Title: Ufd1 (Ubiquitin recognition factor in ER-associated degradation protein 1), Mus musculus (entries 1 to 176 of 353)

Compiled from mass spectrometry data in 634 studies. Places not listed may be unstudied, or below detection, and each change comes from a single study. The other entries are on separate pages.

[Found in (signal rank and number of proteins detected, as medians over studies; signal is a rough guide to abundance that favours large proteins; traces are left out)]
midbrain [#250 of 5100 (1 study)]
bone marrow-derived dendritic cells (Mus musculus with Murine coronavirus) [#430 of 2600 (1 study)]
muscle stem cells [#670 of 5900 (2 studies, 660 to 670)]
round spermatids [#700 of 6100 (2 studies, 630 to 780)]
spermatocytes [#770 of 7000 (1 study)]
B16-F10 cells [#830 of 7400 (1 study)]
spermatogonia [#840 of 5900 (2 studies, 740 to 930)]
C2C12 cells [#960 of 6100 (2 studies, 790 to 1100)]
testis [#970 of 5900 (7 studies, 830 to 2100)]
mini-oocytes [#1000 of 6000 (1 study)]
podocytes [#1200 of 7400 (1 study)]
pancreatic cancer organoids [#960 of 5100 (1 study)]
MEF cells [#970 of 5100 (1 study)]
nucleus pulposus [#900 of 4300 (1 study)]
Hepa 1-6 cells [#1200 of 7800 (1 study)]
cultured microglia [#1200 of 7000 (1 study)]
peripheral nerve [#790 of 2900 (1 study)]
hippocampal neurons [#1300 of 7300 (2 studies, 980 to 1600)]
calvarial osteoblasts [#1100 of 4800 (1 study)]
BMA3.1A7 cells [#1200 of 5500 (1 study)]
pancreatic islets [#1200 of 5700 (6 studies, 650 to 1500)]
thoracic aorta [#1400 of 7900 (1 study)]
thymus [#1400 of 7800 (3 studies, 1300 to 1900)]
IMG microglial cells [#1400 of 7700 (2 studies, 1200 to 1600)]
Neuro-2a cells [#1200 of 5200 (4 studies, 520 to 2800)]
nucleus accumbens [#1200 of 5400 (1 study)]
blood myeloid cells [#1300 of 6000 (1 study)]
left atrium [#1300 of 5300 (2 studies, 1000 to 1500)]
cardiac outflow tract [#1400 of 6200 (1 study)]
mIMCD-3 cells [#1200 of 5100 (2 studies, 800 to 1700)]
γδT17 cells [#1400 of 6100 (1 study)]
glomeruli [#1800 of 9700 (1 study)]
right atrium [#1300 of 5500 (2 studies, 1000 to 1600)]
quadriceps muscle [#1000 of 3100 (3 studies, 580 to 1500)]
Pfa1 embryonic fibroblasts [#790 of 1900 (1 study)]
soleus muscle [#1300 of 4800 (5 studies, 740 to 1700)]
macrophages [#1400 of 5500 (2 studies, 1100 to 1600)]
ovary [#1500 of 6900 (2 studies, 670 to 2400)]
mast cells [#1500 of 6600 (1 study)]
late 1-cell embryo [#1400 of 5200 (2 studies, 1300 to 1400)]
tenocytes [#1500 of 6200 (1 study)]
inhibitory forebrain neurons [#1200 of 3800 (1 study)]
neuroblastoma tumor [#1700 of 8200 (2 studies)]
MII oocytes [#1400 of 5200 (3 studies, 1300 to 1700)]
astrocytes [#1600 of 6800 (2 studies, 980 to 2200)]
pancreatic epithelial cells [#1400 of 5400 (1 study)]
intestinal crypts [#1200 of 4100 (1 study)]
paw skin [#1600 of 6900 (2 studies, 1400 to 1800)]
reticulocytes [#860 of 2000 (1 study)]
oocytes [#1200 of 3600 (5 studies, 1100 to 1400)]
aortic root [#960 of 2400 (1 study)]
bEnd.3 cells [#1400 of 5300 (2 studies, 960 to 1900)]
visceral adipose tissue [#1600 of 6300 (2 studies, 1300 to 1800)]
cytotoxic T cells [#1600 of 6600 (5 studies, 1400 to 2000)]
skin [#1500 of 5500 (2 studies, 1300 to 1700)]
embryonic fibroblasts [#1500 of 5500 (23 studies, middle half 1200 to 1900)]
pluripotent stem cells [#1700 of 7000 (1 study)]
J774A.1 cells [#1500 of 5900 (1 study)]
morula [#1300 of 4300 (2 studies, 1200 to 1400)]
dorsal root ganglion [#1800 of 7900 (3 studies, 1300 to 2100)]
microglia [#1600 of 6100 (8 studies, middle half 1300 to 1900)]
NCU10K cells [#1200 of 3600 (1 study)]
cerebellum [#1600 of 6000 (7 studies, 1300 to 2300)]
gastrocnemius muscle [#1200 of 3400 (5 studies, 990 to 1400)]
pancreas [#1800 of 7400 (2 studies, 1500 to 2000)]
RAW264.7 cells [#1500 of 5300 (3 studies, 1300 to 2000)]
gonadal white adipocytes [#1800 of 7600 (1 study)]
fibroblasts [#1600 of 6400 (2 studies, 1600 to 1700)]
right ventricle [#1500 of 4900 (3 studies, 1300 to 1500)]
liver sinusoidal endothelial cells [#1700 of 6500 (1 study)]
olfactory bulb [#1300 of 3600 (3 studies, 1100 to 2300)]
B16 cells [#1600 of 5600 (1 study)]
forebrain [#1800 of 7600 (1 study)]
left ventricle [#1500 of 4900 (4 studies, 1200 to 1600)]
embryonic cerebral cortex [#1700 of 6200 (2 studies, 890 to 2400)]
LM3 cells [#1600 of 5800 (1 study)]
CD8+ T cells [#1700 of 6500 (14 studies, middle half 1500 to 2300)]
naive CD4+ T cells [#1400 of 4200 (2 studies, 1100 to 1600)]
forebrain excitatory neurons [#1500 of 4700 (1 study)]
bone marrow [#1900 of 7600 (2 studies, 1800 to 2000)]
hepatoma cells [#2000 of 8600 (1 study)]
neocortex [#1600 of 5100 (1 study)]
subcutaneous adipose tissue [#1700 of 6200 (2 studies, 1600 to 1800)]
Hoxb8-derived macrophages [#1600 of 5100 (2 studies, 1400 to 1800)]
C2C12 myotubes [#1300 of 3700 (4 studies, 800 to 2100)]
gastruloids [#1600 of 5000 (1 study)]
spleen [#1800 of 6600 (11 studies, middle half 1600 to 2000)]
stomach [#1900 of 7700 (3 studies, 1900 to 3400)]
CLU177 cells [#1400 of 4100 (1 study)]
lung tumor [#1600 of 5000 (2 studies, 1300 to 1800)]
late 2-cell embryo [#1600 of 5200 (2 studies)]
skeletal muscle [#1300 of 3200 (14 studies, middle half 1100 to 1500)]
blastocyst [#1500 of 4400 (3 studies, 1400 to 1700)]
T cells [#1700 of 6100 (3 studies, 1600 to 2000)]
natural killer cells [#1500 of 4600 (2 studies, 1400 to 1600)]
embryo [#1700 of 5400 (2 studies, 1100 to 2200)]
liver [#1600 of 5100 (76 studies, middle half 1300 to 1900)]
bone marrow-derived macrophages [#1500 of 4300 (10 studies, middle half 1300 to 1800)]
primary hepatocytes [#1600 of 4900 (2 studies, 970 to 2200)]
small intestine [#1800 of 6000 (2 studies, 1300 to 2200)]
lens fiber cells [#1100 of 2300 (1 study)]
hypothalamus [#1800 of 6200 (6 studies, 1500 to 2500)]
neural retina [#1800 of 6200 (2 studies)]
brainstem [#1600 of 5000 (2 studies, 1300 to 1900)]
NIH-3T3 cells [#1600 of 4900 (7 studies, 1000 to 1700)]
cultured hippocampal neurons [#1600 of 4400 (1 study)]
saliva [#1200 of 2700 (1 study)]
intestine [#1800 of 6000 (4 studies, 1000 to 2600)]
type II pneumocytes [#950 of 1600 (1 study)]
sciatic nerve [#1700 of 5500 (6 studies, 850 to 2400)]
activated B cells [#2100 of 7800 (2 studies)]
8-cell embryo [#1500 of 3900 (2 studies, 1400 to 1600)]
gonadal adipose tissue [#1900 of 6400 (1 study)]
spinal cord neural stem cells [#1800 of 5400 (1 study)]
heart left ventricle [#1600 of 4600 (4 studies, 1500 to 2100)]
head [#1800 of 5800 (1 study)]
reprogrammed hepatocytes [#1500 of 3800 (1 study)]
rectus femoris muscle [#1300 of 2700 (1 study)]
retinal progenitor cells [#1700 of 4700 (1 study)]
BV-2 cells [#1900 of 6200 (3 studies, 1900 to 2100)]
full-grown oocytes [#1500 of 3800 (2 studies, 1500 to 1600)]
activated CD4+ T cells [#1700 of 4800 (1 study)]
colon [#2100 of 7500 (5 studies, 1500 to 4600)]
mammary tumor cells [#1300 of 2800 (2 studies, 1000 to 1600)]
retina [#1700 of 4800 (7 studies, 1400 to 2600)]
forearm bone [#2000 of 6400 (1 study)]
frontal cortex [#1900 of 5400 (2 studies, 1200 to 2500)]
primary myoblasts [#1800 of 5000 (2 studies, 920 to 2700)]
lung [#2000 of 6300 (15 studies, middle half 1700 to 2800)]
aorta [#1700 of 4400 (3 studies, 1300 to 2500)]
cortical neurons [#1900 of 5500 (7 studies, 920 to 2800)]
ear dermis [#1100 of 2000 (1 study)]
muscle [#1500 of 3500 (2 studies, 1300 to 1700)]
femur [#2000 of 6200 (1 study)]
cortical cultures (Mus musculus with Human alphaherpesvirus 1) [#1700 of 4100 (1 study)]
small cell lung cancer cells [#2000 of 5700 (1 study)]
pelvis [#2000 of 6100 (1 study)]
prostate [#1400 of 3100 (2 studies, 1400 to 1500)]
cortical cultures [#1700 of 4200 (1 study)]
skin fibroblasts [#1900 of 5400 (1 study)]
cortico-hippocampal neurons [#1600 of 3800 (1 study)]
suprachiasmatic nucleus [#1000 of 1500 (1 study)]
adipose tissue [#2100 of 6500 (1 study)]
LLC cells [#1900 of 5500 (1 study)]
embryo head [#2300 of 7400 (1 study)]
activated splenocytes [#1900 of 5000 (1 study)]
GT1-7 cells [#1600 of 3700 (1 study)]
epididymal white adipose tissue [#1800 of 4800 (5 studies, 600 to 2000)]
Th17 cells [#1800 of 4600 (2 studies, 1400 to 2200)]
tibialis anterior muscle [#1200 of 2000 (3 studies, 1100 to 1200)]
lens [#1500 of 3100 (2 studies, 1300 to 1700)]
AML12 cells [#1700 of 4100 (3 studies, 1300 to 2000)]
RAW264.7 cells (Mus musculus with Streptococcus suis) [#1400 of 2800 (1 study)]
heart [#1700 of 4100 (27 studies, middle half 1400 to 2000)]
jejunum [#2000 of 5400 (3 studies, 830 to 2400)]
brain [#2000 of 5700 (34 studies, middle half 1800 to 2400)]
Paneth cells (Mus musculus with Salmonella enterica) [#1800 of 4600 (1 study)]
immortalized bone marrow-derived macrophages [#1800 of 4400 (5 studies, 1600 to 2800)]
lung fibroblasts [#2300 of 7100 (1 study)]
bone marrow-derived macrophages (Mus musculus with Mycobacterium avium) [#1300 of 2100 (1 study)]
CD4+ T cells [#2300 of 7100 (7 studies, 1300 to 2600)]
flexor digitorum brevis muscle [#1100 of 1700 (1 study)]
Pfa1 cells [#1800 of 4100 (1 study)]
subcutaneous white adipose tissue [#2200 of 6100 (3 studies, 1100 to 2200)]
spleen B cells [#2100 of 5900 (2 studies, 2100 to 2200)]
cerebral cortex [#2000 of 5000 (13 studies, middle half 1600 to 2500)]
cortical thymic epithelial cells [#1500 of 2900 (1 study)]
pancreatic cancer cells [#2400 of 7100 (1 study)]
muscle-tendon junction [#1600 of 3400 (1 study)]
embryonic stem cells [#2000 of 5000 (23 studies, middle half 1600 to 2400)]
granulosa cells [#1600 of 3200 (1 study)]
spinal cord [#1600 of 3400 (4 studies, 1200 to 2300)]
immortalized macrophages [#2000 of 4900 (1 study)]
thalamus [#2600 of 8800 (1 study)]
intestinal epithelial cells [#2400 of 7300 (1 study)]
hippocampus [#2000 of 4800 (29 studies, middle half 1400 to 2100)]